# PE P-18:1_18:2

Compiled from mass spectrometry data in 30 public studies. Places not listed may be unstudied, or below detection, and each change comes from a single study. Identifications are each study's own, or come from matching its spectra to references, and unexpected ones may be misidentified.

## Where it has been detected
  blood plasma (Homo sapiens)  4 studies
  liver (Mus musculus)  4 studies
  blood plasma (Mus musculus)  3 studies
  heart (Mus musculus)  2 studies
  17CM98 cells (Canis lupus familiaris)  1 study
  Abram cells (Canis lupus familiaris)  1 study
  Angus cells (Canis lupus familiaris)  1 study
  Bliley cells (Canis lupus familiaris)  1 study
  C2 cells (Canis lupus familiaris)  1 study
  CML10C2 cells (Canis lupus familiaris)  1 study
  CML6M cells (Canis lupus familiaris)  1 study
  CMT12 cells (Canis lupus familiaris)  1 study
  CMT27 cells (Canis lupus familiaris)  1 study
  CTAC cells (Canis lupus familiaris)  1 study
  Cindy-HSA cells (Canis lupus familiaris)  1 study
  D17 cells (Canis lupus familiaris)  1 study
  DH82 cells (Canis lupus familiaris)  1 study
  Den-HSA cells (Canis lupus familiaris)  1 study
  Gracie cells (Canis lupus familiaris)  1 study
  HMPOS cells (Canis lupus familiaris)  1 study
  Jones cells (Canis lupus familiaris)  1 study
  Kinsey cells (Canis lupus familiaris)  1 study
  McKinley cells (Canis lupus familiaris)  1 study
  Moresco cells (Canis lupus familiaris)  1 study
  Nike cells (Canis lupus familiaris)  1 study
  OS24 cells (Canis lupus familiaris)  1 study
  OSA8 cells (Canis lupus familiaris)  1 study
  PARKS cells (Canis lupus familiaris)  1 study
  SB cells (Canis lupus familiaris)  1 study
  STSA-1 cells (Canis lupus familiaris)  1 study
  Tyler1 cells (Canis lupus familiaris)  1 study
  Tyler2 cells (Canis lupus familiaris)  1 study
  Yamane cells (Canis lupus familiaris)  1 study
  whole body (Haemonchus contortus)  1 study
  subcutaneous adipose tissue (Homo sapiens)  1 study
  visceral adipose tissue (Homo sapiens)  1 study
  superior frontal grey matter (Homo sapiens)  1 study
  superior frontal white matter (Homo sapiens)  1 study
  superior parietal grey matter (Homo sapiens)  1 study
  superior parietal white matter (Homo sapiens)  1 study
  HCT116 spheroids (Homo sapiens)  1 study
  HT-29 spheroids (Homo sapiens)  1 study
  U2OS cells (Homo sapiens)  1 study
  MCF-7 cells (Homo sapiens)  1 study
  T-47D cells (Homo sapiens)  1 study
  A549 cells (Homo sapiens)  1 study
  HT-1080 cells (Homo sapiens)  1 study
  adrenal gland (Mus musculus)  1 study
  brown adipose tissue (Mus musculus)  1 study
  ear skin (Mus musculus)  1 study
  eye (Mus musculus)  1 study
  feces (Mus musculus)  1 study
  kidney (Mus musculus)  1 study
  skeletal muscle (Mus musculus)  1 study
  small intestine (Mus musculus)  1 study
  testis (Mus musculus)  1 study
  white adipose tissue (Mus musculus)  1 study
  bone marrow-derived macrophages (Mus musculus)  1 study
  embryonic fibroblasts (Mus musculus)  1 study
  lung (Mus musculus)  1 study
  heart ventricle (Mus musculus)  1 study
  mPDAC1 cells (Mus musculus)  1 study
  pancreatic cancer cells (Mus musculus)  1 study
  brain (Mus musculus)  1 study
  spleen (Myotis lucifugus)  1 study
  spleen (Myotis lucifugus with Pseudogymnoascus destructans)  1 study
  white adipose tissue (Myotis lucifugus)  1 study

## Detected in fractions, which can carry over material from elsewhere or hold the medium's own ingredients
  skeletal muscle, mitochondria (Homo sapiens)  1 study
  heart, mitochondria (Mus musculus)  1 study
  kidney cortex, mitochondria (Rattus norvegicus)  1 study

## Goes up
  alkylglycerol diet vs standard chow, in dilated cardiomyopathy [blood plasma of 26-week-old female mice]: 1.9-fold (n=7)
  alkylglycerol diet vs standard chow, in dilated cardiomyopathy [blood plasma of 26-week-old male mice]: 2.6-fold (n=8)
  acetylated LDL preload vs untreated [bone marrow-derived macrophages from male C57BL/6J mice]: 3.5-fold (n=4)
  TLR2 ligand (48 h) vs untreated [bone marrow-derived macrophages from male C57BL/6J mice]: 2.4-fold (n=4)
  TLR4 ligand (48 h) vs untreated [bone marrow-derived macrophages from male C57BL/6J mice]: 1.6-fold (n=4)
  TLR7 ligand (48 h) vs untreated [bone marrow-derived macrophages from male C57BL/6J mice]: 5-fold (n=4); this study has 4 more such comparisons
  TLR7 ligand (24 h) vs untreated [bone marrow-derived macrophages differentiated in culture from C57BL/6J mice]: 1.8-fold (n=4)
  TLR9 ligand (24 h) vs untreated [bone marrow-derived macrophages differentiated in culture from C57BL/6J mice]: 1.6-fold (n=4)
  TLR2 ligand (48 h) vs untreated [bone marrow-derived macrophages differentiated in culture from C57BL/6J mice]: 2.3-fold (n=4)
  TLR4 ligand (48 h) vs untreated [bone marrow-derived macrophages differentiated in culture from C57BL/6J mice]: 2-fold (n=4); this study has 2 more such comparisons
  TLR2 ligand (48 h) vs untreated, wild type [bone marrow-derived macrophages from C57BL/6J mice]: 3.3-fold (n=4)
  TLR4 ligand (48 h) vs untreated, wild type [bone marrow-derived macrophages from C57BL/6J mice]: 1.6-fold (n=4)
  TLR2 ligand (48 h) vs untreated, TRIF knockout [bone marrow-derived macrophages from C57BL/6J mice]: 2.8-fold (n=4)
  TLR4 ligand (48 h) vs untreated, TRIF knockout [bone marrow-derived macrophages from C57BL/6J mice]: 2.8-fold (n=3)
  TLR2 ligand (48 h) vs untreated [bone marrow-derived macrophages from C57BL/6J mice]: 2.9-fold (n=4)
  TLR4 ligand (48 h) vs untreated [bone marrow-derived macrophages from C57BL/6J mice]: 1.8-fold (n=4)
  TLR7 ligand (48 h) vs untreated [bone marrow-derived macrophages from C57BL/6J mice]: 3.1-fold (n=4)
  TLR9 ligand (48 h) vs untreated [bone marrow-derived macrophages from C57BL/6J mice]: 3-fold (n=4)
  TLR4 ligand vs untreated [bone marrow-derived macrophages from C57BL/6J mice, wild-type]: 2.3-fold (n=4)
  TLR4 ligand plus interferon-gamma vs untreated [bone marrow-derived macrophages from C57BL/6J mice, wild-type]: 1.7-fold (n=4)
  TLR4 ligand vs untreated, in IFNAR knockout cells [bone marrow-derived macrophages from C57BL/6J mice, IFNAR knockout]: 2.6-fold (n=4)
  Fads2 knockout vs wild type [eye of 8-10 week old male C57BL/6J mice]: 1.7-fold (n=3)
  cerulenin (IC50, 48 h) vs control [human HCT 116 colorectal cancer spheroids]: 2.4-fold (n=5)
  severe transverse aortic constriction vs sham surgery [hearts (ventricles) of adult male FVB/N mice]: 1.6-fold (n=5)
  dilated cardiomyopathy vs non-transgenic, both on standard chow [ventricles of 26-week-old female mice]: 2.1-fold (n=8)
  alkylglycerol diet vs standard chow, in non-transgenic mice [ventricles of 26-week-old female mice]: 1.9-fold (n=11)
  dilated cardiomyopathy vs non-transgenic, both on standard chow [ventricles of 26-week-old male mice]: 1.9-fold (n=7)
  Fads2 knockout vs wild type [liver of 8-10 week old male C57BL/6J mice]: 2.4-fold (n=3)
  giredestrant (7 days) vs DMSO [human MCF-7 breast cancer cells]: 1.8-fold (n=4)
  palbociclib (200 nM, 7 days) vs DMSO [human MCF-7 breast cancer cells]: 2.6-fold (n=4)
  giredestrant plus palbociclib (7 days) vs DMSO [human MCF-7 breast cancer cells]: 2.5-fold (n=4)
  lipid-depleted vs lipid-replete serum, in RPMI [KrasG12D; Trp53-null mouse pancreatic ductal adenocarcinoma cells (mPDAC1) cultured in RPMI-1640]: 2.7-fold (n=3)
  giredestrant (1 nM, 7 days) vs DMSO [human T-47D breast cancer cells]: 1.5-fold (n=4)
  palbociclib (200 nM, 7 days) vs DMSO [human T-47D breast cancer cells]: 2-fold (n=4)
  giredestrant plus palbociclib (7 days) vs DMSO [human T-47D breast cancer cells]: 2.3-fold (n=4)
  caPI3K transgene (homozygous) vs non-transgenic, females [ventricles of approximately 20-week-old female FVB/N mice]: 1.6-fold (n=12)
  caPI3K transgene (homozygous) vs non-transgenic, males [ventricles of approximately 20-week-old male FVB/N mice]: 1.6-fold (n=8)

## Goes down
  swim training (4 weeks) vs non-swimming [blood plasma of adult male FVB/N mice]: 1.7-fold (n=6)
  streptozotocin-induced diabetes (16 weeks) vs non-diabetic vehicle [blood plasma of adult male FVB/NJ mice]: 1.9-fold (n=6)
  whole-body Gclc knockout vs wild type, both tamoxifen-treated [serum of adult mice]: 1.5-fold (n=4)
  obese vs lean, subcutaneous depot [subcutaneous white adipose tissue pools from humans]: 3.2-fold (n=3)
  dnPI3K transgene (homozygous) vs non-transgenic, females [ventricles of approximately 20-week-old female FVB/N mice]: 1.5-fold (n=11)
  dnPI3K transgene (homozygous) vs non-transgenic, males [ventricles of approximately 20-week-old male FVB/N mice]: 1.5-fold (n=7)

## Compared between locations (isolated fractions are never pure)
  visceral vs subcutaneous adipose tissue, obese [Homo sapiens]: 3-fold higher (n=6)